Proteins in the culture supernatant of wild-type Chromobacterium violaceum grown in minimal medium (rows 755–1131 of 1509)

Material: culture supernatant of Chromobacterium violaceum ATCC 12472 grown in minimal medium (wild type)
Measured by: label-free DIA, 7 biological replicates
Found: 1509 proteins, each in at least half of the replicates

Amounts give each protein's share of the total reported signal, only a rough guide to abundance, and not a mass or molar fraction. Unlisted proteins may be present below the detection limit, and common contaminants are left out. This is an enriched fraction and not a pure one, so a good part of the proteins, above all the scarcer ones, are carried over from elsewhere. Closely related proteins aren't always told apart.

rank	gene	accession	protein	amount (ppm)	detected in
755	CV_2871	Q7NU31	Probable hemagglutinin	51	7/7
756	hpT	Q7NR84	Hypoxanthine phosphoribosyltransferase	51	7/7
757	cyoA	Q7NQY9	Ubiquinol oxidase subunit 2	51	7/7
758	CV_0447	Q7P0W8	Probable ABC transport system substrate-binding protein	50	7/7
759	purK	Q7P1Q1	N5-carboxyaminoimidazole ribonucleotide synthase	50	7/7
760	CV_3917	Q7NR67	Probable L-carnitine dehydrogenase-like protein	50	7/7
761	entA	Q7NXZ4	2,3-dihydro-2,3-dihydroxybenzoate dehydrogenase	50	7/7
762	hemE	Q7NZ00	Uroporphyrinogen decarboxylase	50	7/7
763	argD	Q7NVT6	Acetylornithine aminotransferase	50	7/7
764	sucA	Q7NZ51	oxoglutarate dehydrogenase (succinyl-transferring)	50	7/7
765	CV_1559	Q7NXR7	Probable iron transport system substrate-binding protein	50	7/7
766	CV_0204	Q7P1K9	Solute-binding protein family 3/N-terminal domain-containing protein	50	7/7
767	CV_3540	Q7NS86	Probable fimbrial biogenesis and twitching motility protein	50	5/7
768	CV_0520	Q7P0P6	Probable carbonate dehydratase	50	7/7
769	acnA2	Q7NWD6	aconitate hydratase	50	7/7
770	ilvD	Q7NYJ7	Dihydroxy-acid dehydratase	50	7/7
771	CV_0038	Q7P223	Putative 8-amino-7-oxononanoate synthase	49	7/7
772	CV_1202	Q7NYS1	Ribonuclease	49	7/7
773	CV_1628	Q7NXJ8	RND transporter	49	7/7
774	trpB	Q7NUD8	Tryptophan synthase beta chain	49	7/7
775	nuoH	Q7NZH4	NADH-quinone oxidoreductase subunit H	49	7/7
776	CV_2125	Q7NW65	Uncharacterized protein	49	7/7
777	phhA	P30967	Phenylalanine-4-hydroxylase	49	7/7
778	gatA	Q7NPY7	Glutamyl-tRNA(Gln) amidotransferase subunit A	49	7/7
779	chiA	Q7NWT2	Endochitinase	49	7/7
780	CV_4256	Q7NQ84	Thioesterase domain-containing protein	49	7/7
781	acrE	Q7NXJ9	Acriflavin resistance protein E	49	7/7
782	ndh	Q7NZD0	NAD(P)H2 dehydrogenase	49	7/7
783	petC	Q7NQX9	Ubiquinol-cytochrome c reductase	48	7/7
784	cobL	Q7NXQ8	Precorrin-6Y methylase methyltransferase protein	48	7/7
785	CV_3588	Q7NS39	Rhodanese domain-containing protein	48	7/7
786	gyrA	Q7NVP4	DNA gyrase subunit A	48	7/7
787	clpX	Q7NUZ0	ATP-dependent Clp protease ATP-binding subunit ClpX	48	7/7
788	cpoB	Q7P1V1	Cell division coordinator CpoB	48	7/7
789	aroG	Q7P1P0	Phospho-2-dehydro-3-deoxyheptonate aldolase	48	7/7
790	oprM	Q7P0Y2	Outer membrane efflux protein	48	7/7
791	fabG1	Q7MBE0	3-oxoacyl-[acyl-carrier-protein] reductase	48	7/7
792	CV_2981	Q7NTS2	Probable cystine transport ATP-binding protein	48	7/7
793	CV_0033	Q7P228	Probable ribose-phosphate diphosphokinase	47	7/7
794	CV_0300	Q7P1B3	Probable cytochrome-c peroxidase	47	7/7
795	rph	Q7MBD4	Ribonuclease PH	47	7/7
796	cysS	Q7NX82	Cysteine--tRNA ligase	47	7/7
797	CV_1712	Q7NXB5	Probable phospholipase D/ transphosphatidylase	47	7/7
798	CV_3650	Q7NRX8	Probable sodium/alanine symporter	46	7/7
799	nadV	Q7P227	Nicotinamide phosphoribosyltransferase	46	7/7
800	secF	Q7NYD0	Protein-export membrane protein SecF	46	7/7
801	trpA	Q7NUD9	Tryptophan synthase alpha chain	46	7/7
802	mvaB	Q7NX69	hydroxymethylglutaryl-CoA lyase	46	6/7
803	CV_3362	Q7NSQ8	Probable lipoprotein	46	7/7
804	cbpD1	Q7NSU6	Carbohydrate-binding protein	45	7/7
805	CV_2816	Q7NU87	Probable PhoH-related protein	45	7/7
806	cobD	Q7NZC0	Cobalamin biosynthesis protein CobD	45	7/7
807	rdgC	Q7NS78	Recombination-associated protein RdgC	45	7/7
808	CV_4053	Q7NQT4	Probable amino acid ABC transporter, periplasmic-binding protein	45	7/7
809	pgl	Q7P1R7	6-phosphogluconolactonase	45	7/7
810	CV_4064	Q7NQS3	SGNH hydrolase-type esterase domain-containing protein	44	7/7
811	CV_0476	Q7P0U0	Lipoprotein	44	7/7
812	CV_4257	Q7NQ83	Probable thioredoxin	44	7/7
813	fliL	Q7NTC8	Flagellar protein FliL	44	7/7
814	sdaA1	Q7NU29	L-serine dehydratase	44	7/7
815	elaB	Q7NSF9	Transmembrane protein	43	7/7
816	lysA	Q7NRM3	Diaminopimelate decarboxylase	43	7/7
817	sohB	Q7NX14	Serine protease	43	7/7
818	nadA	Q7NRV2	quinolinate synthase	43	7/7
819	CV_1626	Q7NXK0	Probable multidrug efflux protein	43	7/7
820	hcnC	Q7NXE5	Hydrogen cyanide synthase HcnC	43	7/7
821	lamB	Q7NSX1	Maltoporin	43	7/7
822	CV_2696	Q7NUK1	Metalloprotease TldD/E C-terminal domain-containing protein	43	7/7
823	CV_1452	Q7NY23	Probable iron-sulfur 4Fe-4S ferredoxin transmembrane protein	43	7/7
824	CV_2408	Q7NVD5	Uncharacterized protein	43	7/7
825	CV_2024	Q7NWG5	Probable glutamine synthetase	43	7/7
826	CV_3869	Q7NRB4	Probable DNA-binding protein hu-beta	43	7/7
827	CV_0899	Q7NZM3	Probable methyl-accepting chemotaxis protein	42	7/7
828	CV_1366	Q7NYA8	Probable phasin	42	7/7
829	acrD	Q7P0Y1	Efflux pump membrane transporter	42	7/7
830	CV_1372	Q7NYA2	Lipoprotein	42	7/7
831	exoA	Q7NQ93	Exodeoxyribonuclease III	42	7/7
832	kpsD	Q7NZZ6	Capsule polysaccharide export system periplasmic protein	42	7/7
833	mxcB	Q7NV78	Iron-chelator utilization protein	42	7/7
834	CV_1490	Q7NXY6	DUF2218 domain-containing protein	42	7/7
835	CV_3512	Q7NSB4	Probable signal peptide protein	42	7/7
836	flgI1	Q7NXB9	Flagellar P-ring protein 1	42	7/7
837	CV_3918	Q7NR66	Probable glutaryl-CoA dehydrogenase	42	7/7
838	glyS	Q7NXH0	Glycine--tRNA ligase beta subunit	42	7/7
839	CV_3965	Q7NR20	Probable ClpA/B-type chaperone	41	7/7
840	hisP	Q7NZR6	ATP-binding component of histidine transport	41	7/7
841	ugpQ	Q7NRX6	Glycerophosphodiester phosphodiesterase	41	7/7
842	CV_4374	Q7NPW8	Probable transmembrane protein	41	7/7
843	rpoD	Q7NRL8	RNA polymerase sigma factor RpoD	41	7/7
844	nuoE	Q7NZH7	NADH-ubiquinone oxidoreductase, chain E	41	7/7
845	lptD	Q7NQB1	LPS-assembly protein LptD	41	7/7
846	CV_1325	Q7NYE9	Probable thiol-disulfide isomerase and thioredoxin	41	5/7
847	CV_3870	Q7NRB3	Probable oxidoreductase protein	41	7/7
848	pssA	Q7NZ11	CDPdiacylglycerol-serine O-phosphatidyltransferase	40	7/7
849	ychF	Q7NQT2	Ribosome-binding ATPase YchF	40	7/7
850	minD	Q7NSP4	Septum site-determining protein MinD	40	7/7
851	leuC	Q7NUB6	3-isopropylmalate dehydratase large subunit	40	7/7
852	CV_4108	Q7NQM9	DUF469 domain-containing protein	40	7/7
853	dut	Q7MBE8	Deoxyuridine 5'-triphosphate nucleotidohydrolase	40	7/7
854	fhuA	Q7NVU1	Ferrichrome-iron outermembrane receptor protein	40	7/7
855	nuoF	Q7NZH6	NADH-quinone oxidoreductase subunit F	40	7/7
856	CV_4228	Q7NQB2	Aminoglycoside phosphotransferase domain-containing protein	39	7/7
857	CV_3633	Q7NRZ4	Probable hydrolase, isochorismatase family	39	7/7
858	ubiB	Q7NRJ7	NAD(P)H-flavin reductase	39	7/7
859	accA	Q7NT71	Acetyl-coenzyme A carboxylase carboxyl transferase subunit alpha	39	7/7
860	treC	Q7NSX0	A,a-phosphotrehalase	39	7/7
861	def	Q7NQ75	Peptide deformylase	39	7/7
862	CV_1082	Q7NZ40	Lipoprotein	38	7/7
863	argB	Q7NR63	Acetylglutamate kinase	38	7/7
864	infC	Q7NYC5	Translation initiation factor IF-3	38	7/7
865	nrdB	Q7NVQ8	Ribonucleoside-diphosphate reductase subunit beta	38	7/7
866	CV_1781	Q7NX48	YecA family protein	38	7/7
867	prfB	Q7NZ61	Peptide chain release factor 2	38	7/7
868	nusB	Q7NVF2	Transcription antitermination protein NusB	38	7/7
869	CV_1658	Q7NXG8	Probable 1-acyl-sn-glycerol-3-phosphate acyltransferase	37	7/7
870	ribA	Q7NWI4	GTP cyclohydrolase-2	37	7/7
871	CV_4106	Q7NQN1	Uncharacterized protein	37	7/7
872	trxC	Q7NZ16	Thioredoxin 2	37	7/7
873	CV_3647	Q7MBD8	Probable transcription regulator protein, Crp/Fnr family	37	7/7
874	nupC	Q7NWQ0	Nucleoside permease	37	6/7
875	flgL1	Q7NU25	Flagellar hook-associated protein 3	37	7/7
876	CV_2053	Q7NWD7	2-methylaconitate cis-trans isomerase PrpF	37	7/7
877	rsfS	Q7P0P8	Ribosomal silencing factor RsfS	37	7/7
878	hutG	P60109	Formimidoylglutamase	36	7/7
879	CV_0795	Q7NZX4	EfeO-type cupredoxin-like domain-containing protein	36	7/7
880	CV_4262	Q7NQ78	16S rRNA (cytosine(967)-C(5))-methyltransferase	36	7/7
881	ushA	Q7NX85	UDP-sugar diphosphatase	36	7/7
882	nuoL	Q7NZH0	NADH-ubiquinone oxidoreductase, chain L	36	7/7
883	nifU	Q7NZ29	Iron-sulfur cluster assembly scaffold protein IscU	35	7/7
884	pabA	Q7NW15	Anthranilate synthase (Component II)	35	7/7
885	cioA	Q7NRX0	Cyanide insensitive terminal oxidase	35	5/7
886	CV_1083	Q7NZ39	Water stress and hypersensitive response domain-containing protein	35	7/7
887	CV_0639	Q7P0C8	ATPase AAA-type core domain-containing protein	35	7/7
888	ftsA	Q7NQ03	Cell division protein FtsA	35	7/7
889	CV_3572	Q7NS54	DUF934 domain-containing protein	34	7/7
890	pqqL	Q7NPY0	Zinc protease	34	7/7
891	ampC	Q7NYG4	Beta-lactamase	34	7/7
892	CV_2986	Q7NTR7	Negative regulator of flagellin synthesis	34	6/7
893	ugpC	Q7NRX5	sn-glycerol-3-phosphate import ATP-binding protein UgpC	34	7/7
894	CV_0411	Q7P103	Phage tail assembly protein	34	7/7
895	glyQ	Q7NXH2	Glycine--tRNA ligase alpha subunit	34	7/7
896	CV_2134	Q7NW56	Uncharacterized protein	34	7/7
897	hisD	Q7P0F6	Histidinol dehydrogenase	34	7/7
898	CV_3450	Q7NSH6	histidine kinase	34	7/7
899	clpA	Q7NRW0	ATP-dependent Clp protease, ATP-binding subunit	33	7/7
900	entF	Q7NXZ0	Enterobactin synthetase component F	33	7/7
901	CV_3720	Q7NRR0	DNAase	33	7/7
902	CV_2358	Q7NVI4	Probable phospho-2-dehydro-3-deoxyheptonate aldolase	33	7/7
903	pta	Q7NXU6	Phosphate acetyltransferase	32	7/7
904	fdnG	Q7NRE3	Formate dehydrogenase	32	7/7
905	prpC	Q7NWD4	Citrate synthase	32	7/7
906	CV_3391	Q7NSN0	Uncharacterized protein	32	7/7
907	pyrE	Q7NQ92	Orotate phosphoribosyltransferase	32	7/7
908	hisZ	Q7NS97	ATP phosphoribosyltransferase regulatory subunit	32	7/7
909	potF1	Q7NQC7	Putrescine-binding periplasmic protein	31	7/7
910	cysA1	Q7NX01	Sulfate/thiosulfate import ATP-binding protein CysA 1	31	7/7
911	argE	Q7NVG4	Acetylornithine deacetylase	31	7/7
912	CV_3662	Q7NRW6	Uncharacterized protein	31	7/7
913	CV_3318	Q7NSV1	Uncharacterized protein	31	7/7
914	CV_3055	Q7NTJ9	Protoporphyrinogen oxidase	31	7/7
915	CV_3743	Q7NRN7	Enoyl-[acyl-carrier-protein] reductase	31	7/7
916	CV_3522	Q7NSA4	Probable oxidoreductase	31	7/7
917	dnaJ	Q7NXI1	Chaperone protein DnaJ	31	7/7
918	CV_0014	Q7P247	DUF3304 domain-containing protein	30	7/7
919	proC	Q7P1N6	Pyrroline-5-carboxylate reductase	30	7/7
920	CV_2043	Q7NWE7	Probable quinone oxidoreductase	30	7/7
921	CV_1102	Q7NZ20	PhnB-like domain-containing protein	30	7/7
922	ubiH	Q7NTD7	2-octaprenyl-6-methoxyphenol hydroxylase oxidoreductase protein	30	7/7
923	CV_0701	Q7P067	Probable oxidoreductase	30	7/7
924	CV_3605	Q7NS22	Probable hydrolase protein	30	7/7
925	oppF	Q7NQ17	Oligopeptide ABC transport system ATP-binding protein OppF	30	7/7
926	neuC	Q7NQV4	N-acetylglucosamine-6-phosphate 2-epimerase/N-acetylglucosamine-6-phosphatase	29	7/7
927	paaH	Q7NWA4	3-hydroxybutyryl-CoA dehydrogenase	29	7/7
928	map1	Q7NVE6	Methionine aminopeptidase	29	7/7
929	gyrB	Q7P257	DNA gyrase subunit B	29	7/7
930	CV_1591	Q7NXN5	Probable haloacid dehalogenase-like hydrolase	29	7/7
931	CV_2080	Q7NWB0	Peptidase S9 prolyl oligopeptidase catalytic domain-containing protein	29	7/7
932	CV_3904	Q7NR80	Cell division protein ZipA	29	7/7
933	CV_4371	Q7NPX1	Glycine zipper 2TM domain-containing protein	29	7/7
934	dksA	Q7P1N9	RNA polymerase-binding transcription factor DksA	29	7/7
935	aroQ	Q7NZD5	3-dehydroquinate dehydratase	29	7/7
936	phoU	Q7NYL3	Phosphate-specific transport system accessory protein PhoU	28	7/7
937	CV_1439	Q7NY36	Activator of Hsp90 ATPase homologue 1-like C-terminal domain-containing protein	28	7/7
938	sdaC	Q7NY66	Serine transporter	28	7/7
939	CV_2579	Q7NUW8	Probable secreted protein EspA	28	7/7
940	CV_4088	Q7NQP9	Probable transcriptional regulator	28	7/7
941	CV_2191	Q7NVZ9	Purine nucleoside phosphorylase	28	7/7
942	flgH1	Q7NXC0	Flagellar L-ring protein 1	28	6/7
943	flgD1	Q7NU17	Basal-body rod modification protein FlgD	28	7/7
944	CV_2217	Q7NVX4	Probable FAD-dependent dehydrogenases	27	7/7
945	azoR	Q7NWH3	FMN-dependent NADH:quinone oxidoreductase	27	7/7
946	CV_3963	Q7NR22	ImpA N-terminal domain-containing protein	27	7/7
947	CV_1238	Q7NYN5	Probable rhs-related protein	27	7/7
948	tnaA	Q7NYV9	Tryptophanase	27	7/7
949	CV_3916	Q7NR68	Electron transfer flavoprotein-ubiquinone oxidoreductase	27	7/7
950	CV_0752	Q7P017	Lipid IV(A) 4-amino-4-deoxy-L-arabinosyltransferase	27	7/7
951	gltL	Q7P1U5	ABC superfamily (Glutamate/aspartate transporter), ATP-binding protein	27	7/7
952	nuoI	Q7NZH3	NADH-quinone oxidoreductase subunit I	26	7/7
953	CV_2083	Q7NWA7	Probable enoyl-CoA hydratase	26	7/7
954	emrA	Q7P002	Multidrug resistance secretion protein	26	6/7
955	CV_0203	Q7P1L0	Methionine synthase	26	7/7
956	lolA	Q7NXL2	Outer-membrane lipoprotein carrier protein	26	7/7
957	corC	Q7NQI4	Magnesium and cobalt efflux protein corC	26	6/7
958	mmsA2	Q7NY38	Methylmalonate-semialdehyde dehydrogenase	26	7/7
959	glsA	Q7NQH9	Glutaminase	26	7/7
960	CV_2796	Q7NUA7	Probable peptidase, M24 family protein	26	7/7
961	nadE	Q7NXL0	Glutamine-dependent NAD(+) synthetase	26	7/7
962	CV_3374	Q7NSP6	Phasin domain-containing protein	26	7/7
963	CV_3010	Q7NTP4	Oxidoreductase	26	7/7
964	CV_1169	Q7NYV3	Nitrogen fixation protein FixH	26	7/7
965	CV_0622	Q7P0E5	Probable HIT family protein	25	7/7
966	mgtA	Q7NTF6	Magnesium-transporting ATPase, P-type 1	25	7/7
967	polA	Q7NZZ0	DNA polymerase I	25	7/7
968	xthA	Q7NZP5	Exodeoxyribonuclease III	25	7/7
969	CV_0718	Q7P050	Probable polyhydroxybutyrate depolymerase	25	6/7
970	alr	Q7NWR5	Alanine racemase	25	6/7
971	narH	Q7NV04	Nitrate reductase	25	5/7
972	CV_3924	Q7NR60	Probable transmembrane drug efflux protein	25	7/7
973	lldP	Q7NTM8	L-lactate permease	25	7/7
974	ubiE	Q7NZD3	Ubiquinone/menaquinone biosynthesis C-methyltransferase UbiE	25	7/7
975	cheZ	Q7NSH7	Protein phosphatase CheZ	25	7/7
976	CV_2360	Q7MBF3	Probable Dioxygenase related to 2-nitropropane dioxygenase	25	6/7
977	atpF	Q7P099	ATP synthase F0, B subunit	25	7/7
978	CV_0772	Q7NZZ7	Lipopolysaccharide biosynthesis protein	25	7/7
979	rsmG	Q7P0A5	Ribosomal RNA small subunit methyltransferase G	24	7/7
980	hcnB	Q7NXE4	Hydrogen cyanide synthase HcnB	24	5/7
981	CV_2788	Q7NUB2	Probable isomerase	24	7/7
982	pcm2	Q7P1H9	Protein-L-isoaspartate O-methyltransferase	24	7/7
983	CV_0449	Q7P0W6	Probable ABC transport system ATP-binding protein	24	7/7
984	vioB	Q9S3V0	2-imino-3-(indol-3-yl)propanoate dimerase	24	7/7
985	CV_3936	Q7NR48	Probable binding protein component of ABC dipeptide transporter	24	7/7
986	CV_0376	Q7P138	DUF2059 domain-containing protein	24	7/7
987	oppD	Q7NQ16	Oligopeptide transport system ATP-binding protein	24	7/7
988	CV_0857	Q7NZR4	Inhibitor of vertebrate lysozyme	24	7/7
989	CV_4266	Q7NQ74	LysM domain-containing protein	24	7/7
990	rfbC	Q7NQX2	dTDP-4-dehydrorhamnose 3,5-epimerase	24	7/7
991	sspB	Q7NQY1	Stringent starvation protein B	24	7/7
992	dapF	Q7NV18	Diaminopimelate epimerase	24	6/7
993	CV_0113	Q7P1U9	Probable aspartate/glutamate racemace protein	24	5/7
994	mltA	Q7NRM1	peptidoglycan lytic exotransglycosylase	24	7/7
995	CV_0397	Q7P117	Cysteine protease	24	7/7
996	galU	Q7NR83	UTP--glucose-1-phosphate uridylyltransferase	24	7/7
997	dgt	Q7MBE5	dGTPase	23	7/7
998	trpE	Q7NW11	Anthranilate synthase component 1	23	7/7
999	pepP	Q7NTD6	Xaa-Pro aminopeptidase	23	7/7
1000	CV_2930	Q7NTX3	YCII-related domain-containing protein	23	7/7
1001	CV_0972	Q7NZF0	Probable glutathione transferase zeta 1	23	7/7
1002	CV_2128	Q7NW62	Probable bacteriophage tail sheath protein	23	7/7
1003	pyrF	Q7NTL2	Orotidine 5'-phosphate decarboxylase	23	7/7
1004	wecB	Q7NQW6	UDP-N-acetylglucosamine 2-epimerase	23	7/7
1005	rpoE	Q7NWD2	RNA polymerase sigma factor	23	7/7
1006	dnaG	Q7NRL7	DNA primase	23	7/7
1007	CV_2376	Q7NVG7	Universal stress protein	23	7/7
1008	CV_2377	Q7NVG6	HTH cro/C1-type domain-containing protein	23	7/7
1009	ispF	Q7NYL5	2-C-methyl-D-erythritol 2,4-cyclodiphosphate synthase	23	7/7
1010	sodB2	Q7NZQ4	Superoxide dismutase	23	7/7
1011	CV_0156	Q7P1Q7	CYTH domain-containing protein	23	7/7
1012	CV_3301	Q7NSW8	AIPR protein	22	7/7
1013	CV_1640	Q7NXI6	Putative 4-hydroxy-4-methyl-2-oxoglutarate aldolase	22	7/7
1014	CV_4061	Q7NQS6	Tetratricopeptide repeat protein	22	7/7
1015	CV_1281	Q7NYJ3	Uncharacterized protein	22	7/7
1016	prmA	P60091	Ribosomal protein L11 methyltransferase	22	7/7
1017	CV_0774	Q7NZZ5	Phosphatidic acid phosphatase type 2/haloperoxidase domain-containing protein	22	7/7
1018	hisC	Q7P0F4	Histidinol-phosphate aminotransferase	22	7/7
1019	murE	Q7NPZ4	UDP-N-acetylmuramoyl-L-alanyl-D-glutamate--2,6-diaminopimelate ligase	22	7/7
1020	fur	Q7NX32	Ferric uptake regulation protein	21	7/7
1021	glpR1	Q7P1V0	Glycerol-3-phosphate regulon repressor	21	7/7
1022	feoB	Q7NS73	Ferrous iron transport protein B	21	7/7
1023	rbsB	Q7NTN8	Ribose ABC transporter, substrate binding protein	21	6/7
1024	bioF	Q7NPW2	8-amino-7-oxononanoate synthase	21	7/7
1025	CV_0303	Q7P1B0	Probable indolepyruvate ferredoxin oxidoreductase, subunit alpha	21	7/7
1026	CV_3821	Q7NRG0	tRNA threonylcarbamoyladenosine biosynthesis protein TsaE	21	7/7
1027	lepA	Q7NWC7	Elongation factor 4	21	7/7
1028	phnA	Q7P0X2	Alkylphosphonate uptake protein	21	7/7
1029	hrpA	Q7NXW0	ATP-dependent helicase hrpA	21	7/7
1030	CV_3201	Q7NT60	Thioesterase domain-containing protein	21	7/7
1031	mtnP	Q7NY75	S-methyl-5'-thioadenosine phosphorylase	21	6/7
1032	CV_1447	Q7NY28	DUF748 domain-containing protein	20	7/7
1033	rpsU	Q7NRL5	Small ribosomal subunit protein bS21	20	7/7
1034	CV_1526	Q7NXV0	Uncharacterized protein	20	7/7
1035	CV_2093	Q7NW97	Zinc finger CHCC-type domain-containing protein	20	7/7
1036	CV_3868	Q7NRB5	DUF3761 domain-containing protein	20	7/7
1037	lpxA	Q7NVY2	Acyl-[acyl-carrier-protein]--UDP-N-acetylglucosamine O-acyltransferase	20	7/7
1038	prpB	Q7NWD3	2-methylisocitrate lyase	20	6/7
1039	ispG	Q7NS88	4-hydroxy-3-methylbut-2-en-1-yl diphosphate synthase (flavodoxin)	20	7/7
1040	CV_3942	Q7NR42	ABC3 transporter permease protein domain-containing protein	20	7/7
1041	CV_0064	Q7P1Z8	DUF5666 domain-containing protein	20	7/7
1042	flgF1	Q7NU19	Flagellar basal body protein	20	7/7
1043	CV_3334	Q7NST6	Probable PTS system, fructose-specific IIABC componen	20	7/7
1044	CV_2825	Q7NU78	Probable dihydroxydipicolinate synthase	20	7/7
1045	mccF	Q7NVN8	Microcin C7 self-immunity protein mccF	20	7/7
1046	CV_3444	Q7NSI2	STAS domain-containing protein	19	7/7
1047	CV_3251	Q7NT14	YheO-like PAS domain	19	5/7
1048	CV_1362	Q7NYB2	Aminomethyltransferase folate-binding domain-containing protein	19	7/7
1049	CV_2934	Q7NTW9	Probable peptidyl-prolyl cis-trans isomerase	19	7/7
1050	CV_0761	Q7P008	Probable two-component response regulator	19	7/7
1051	CV_0178	Q7P1N5	Pyridoxal phosphate homeostasis protein	19	7/7
1052	CV_4054	Q7NQT3	Polysaccharide chain length determinant N-terminal domain-containing protein	19	7/7
1053	CV_2132	Q7NW58	DUF2190 domain-containing protein	19	7/7
1054	thyA	Q7NZ95	Thymidylate synthase	19	7/7
1055	ompR	Q7P1J7	Response regulator OmpR	19	7/7
1056	CV_2529	Q7NV17	DUF484 domain-containing protein	19	7/7
1057	CV_1992	Q7NWJ7	Probable lysine decarboxylase	18	7/7
1058	CV_0012	Q7P249	DUF2235 domain-containing protein	18	7/7
1059	CV_1763	Q7NX66	Probable enoyl-CoA hydratase	18	7/7
1060	CV_1197	Q7NYS5	Probable ABC-type proline/glycine betaine transport systems, ATPase component	18	7/7
1061	rpsO	Q7NY11	Small ribosomal subunit protein uS15	18	7/7
1062	CV_0819	Q7NZV2	Probable nucleotide sugar epimerase	18	7/7
1063	CV_1765	Q7NX64	SnoaL-like domain-containing protein	18	7/7
1064	panC	Q7NXJ0	Pantothenate synthetase	18	7/7
1065	aldB	Q7P121	Aldehyde dehydrogenase (NAD)	18	7/7
1066	glk	Q7P1R6	Glucokinase	18	7/7
1067	infA2	Q7NQH3	Translation initiation factor IF-1 2	18	7/7
1068	prmB	Q7NW19	50S ribosomal protein L3 glutamine methyltransferase	18	7/7
1069	tauB	Q7NU46	Taurine import ATP-binding protein TauB	18	7/7
1070	CV_0458	Q7P0V7	Thioesterase domain-containing protein	17	7/7
1071	CV_0153	Q7P1R0	Peptidase M48 domain-containing protein	17	7/7
1072	pitA	Q7NZI8	Phosphate transporter	17	7/7
1073	murC	Q7NQ00	UDP-N-acetylmuramate--L-alanine ligase	17	7/7
1074	neuA	Q7NQV8	N-acylneuraminate cytidylyltransferase	17	7/7
1075	CV_3095	Q7NTG1	UPF0250 protein CV_3095	17	7/7
1076	CV_1785	Q7NX44	Probable acyl-CoA dehydrogenase	17	7/7
1077	CV_0905	Q7NZL7	Probable glutathione S-transferase family protein	17	7/7
1078	CV_3741	Q7NRN9	DUF502 domain-containing protein	17	7/7
1079	CV_3618	Q7NS09	Probable sun-like protein	17	6/7
1080	CV_2406	Q7NVD7	Probable pseudouridylate synthase	17	7/7
1081	dxr	Q7NVY8	1-deoxy-D-xylulose 5-phosphate reductoisomerase	17	6/7
1082	tsaC	Q7P0L7	Threonylcarbamoyl-AMP synthase	17	7/7
1083	dapC	Q7P0W4	Putative 8-amino-7-oxononanoate synthase	17	7/7
1084	CV_2180	Q7NW10	Phosphoglycolate phosphatase	17	7/7
1085	CV_2894	Q7NU09	Probable endoglucanase-related protein	17	7/7
1086	proB	Q7NQC8	Glutamate 5-kinase	16	7/7
1087	CV_1436	Q7NY39	Probable b-alanine-pyruvate transaminase	16	7/7
1088	pyrB	Q7P145	Aspartate carbamoyltransferase catalytic subunit	16	7/7
1089	CV_1239	Q7NYN4	Probable rhs-related transmembrane protein related	16	7/7
1090	ptb	Q7NRN6	Phosphate acetyltransferase	16	7/7
1091	CV_0714	Q7P054	NAD(P)-binding domain-containing protein	16	7/7
1092	rtcb	Q7NZ85	3'-phosphate/5'-hydroxy nucleic acid ligase	16	7/7
1093	CV_1672	Q7NXF4	DUF1615 domain-containing protein	16	7/7
1094	pydA	Q7NS75	dihydroorotate oxidase (fumarate)	16	5/7
1095	hisG	Q7P0F7	ATP phosphoribosyltransferase	16	7/7
1096	CV_1416	Q7NY59	Probable acetyltransferase	16	7/7
1097	CV_2829	Q7NU74	peptidylprolyl isomerase	16	7/7
1098	CV_1165	Q7NYV7	YbaK/aminoacyl-tRNA synthetase-associated domain-containing protein	16	7/7
1099	leuD2	Q7NUB8	3-isopropylmalate dehydratase small subunit 2	16	7/7
1100	lolB	Q7NQS7	Outer-membrane lipoprotein LolB	16	7/7
1101	sseA	Q7NQ95	Thiosulfate sulfurtransferase	16	7/7
1102	CV_3275	Q7NSZ4	Probable sphingomyelinase/beta-hemolysin	16	7/7
1103	tolQ	Q7P0L6	Tol-Pal system protein TolQ	16	7/7
1104	nadB	Q7NR54	L-aspartate oxidase	16	7/7
1105	kdsB	Q7NSS6	3-deoxy-manno-octulosonate cytidylyltransferase	16	7/7
1106	CV_0589	Q7P0H8	Lipoprotein	16	6/7
1107	rmlB	Q7NQX5	dTDP-glucose 4,6-dehydratase	16	7/7
1108	CV_1541	Q7NXT5	Probable 3-oxoacyl-[acyl-carrier-protein] synthase II	16	6/7
1109	adhC	Q7P029	S-(hydroxymethyl)glutathione dehydrogenase	16	7/7
1110	dtd	Q7NYM3	D-aminoacyl-tRNA deacylase	16	7/7
1111	mutT	Q7NX42	ADPribose diphosphatase	16	7/7
1112	CV_2258	Q7NVT4	Probable short-chain dehydrogenase	16	7/7
1113	CV_2987	Q7MBE9	Probable transcription regulator, Crp/Fnr family	16	7/7
1114	abcZ	Q7NV26	ATP-binding protein Uup	15	7/7
1115	tesA	Q7NRP5	Acyl-CoA thioesterase	15	5/7
1116	parC	Q7P1Y7	DNA topoisomerase 4 subunit A	15	7/7
1117	CV_0893	Q7NZM9	Probable 5-carboxymethyl-2-hydroxymuconate D-isomerase	15	7/7
1118	astE	Q7NU26	Succinylglutamate desuccinylase	15	7/7
1119	CV_1054	Q7NZ68	CENP-V/GFA domain-containing protein	15	5/7
1120	CV_3883	Q7NRA1	Glycosyltransferase 2-like domain-containing protein	15	7/7
1121	CV_4095	Q7NQP2	Probable rhodanese-related sulfurtransferases	15	7/7
1122	CV_2148	Q7NW42	Uncharacterized protein	15	6/7
1123	dxs	Q7NUK5	1-deoxy-D-xylulose-5-phosphate synthase	15	7/7
1124	CV_3764	Q7NRL6	Glutamyl-tRNA amidotransferase	15	7/7
1125	lipA	Q7NTF9	Lipoyl synthase	15	7/7
1126	mpl	Q7NXG0	UDP-N-acetylmuramate--L-alanyl-gamma-D-glutamyl-meso-2,6-diaminoheptandioate ligase	15	7/7
1127	CV_2716	Q7NUI2	PilZ domain-containing protein	15	7/7
1128	zntA	Q7NYW8	Lead,cadmium,zinc and mercury transporting ATPase	15	7/7
1129	CV_1760	Q7NX68	Probable transcriptional regulator (AraC/XylS family)	15	7/7
1130	cyoB	Q7NQZ0	Cytochrome o ubiquinol oxidase, subunit I	15	7/7
1131	lysP	Q7NUG8	Lysine-specific permease	15	7/7